TCDM_02373 (Elongation factor Tu), Trypanosoma cruzi

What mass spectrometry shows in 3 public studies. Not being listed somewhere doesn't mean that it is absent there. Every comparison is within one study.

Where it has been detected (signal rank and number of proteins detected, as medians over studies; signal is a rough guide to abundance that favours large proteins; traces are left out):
  cultured cells: #120 of 3200 (3 studies, 96 to 540)
  cultured cells (Trypanosoma cruzi with Rattus norvegicus): #230 of 3100 (1 study)
  cultured cells: #700 of 1900 (1 study)

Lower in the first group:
  amastigotes vs epimastigotes, in Trypanosoma cruzi Sylvio X10 amastigotes purified from infected H9-C2 cardiomyocyte cultures vs Trypanosoma cruzi Sylvio X10 epimastigotes from axenic culture: 1.4-fold (n=4)
  cell-derived trypomastigotes vs epimastigotes, in Trypanosoma cruzi Sylvio X10 cell culture-derived trypomastigotes from infected H9-C2 cardiomyocyte cultures vs Trypanosoma cruzi Sylvio X10 epimastigotes from axenic culture: 1.6-fold (n=4)